Aerotaxis receptor (PP_2111) in Pseudomonas putida

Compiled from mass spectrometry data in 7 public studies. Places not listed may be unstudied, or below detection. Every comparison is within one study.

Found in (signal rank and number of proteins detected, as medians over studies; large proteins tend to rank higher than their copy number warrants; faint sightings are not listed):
  cultured cells: rank 1100 of 2100 (7 studies, 540 to 1300)

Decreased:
  isoprenol vs no isoprenol, in Pseudomonas putida KT2440 strain HGL0496 cultured in M9 glucose medium: 3.4× (n=3)
  isoprenol vs no isoprenol, in Pseudomonas putida KT2440 strain HGL0500 cultured in M9 glucose medium: 3.5× (n=3)
  isoprenol vs no isoprenol, in Pseudomonas putida KT2440 strain HGL0638 cultured in M9 glucose medium: 2.3× (n=3)
  CRISPRi PP_0751+PP_4191 vs control strain, in Pseudomonas putida KT2440 CRISPRi strains engineered for isoprenol production: 2.2× (n=3)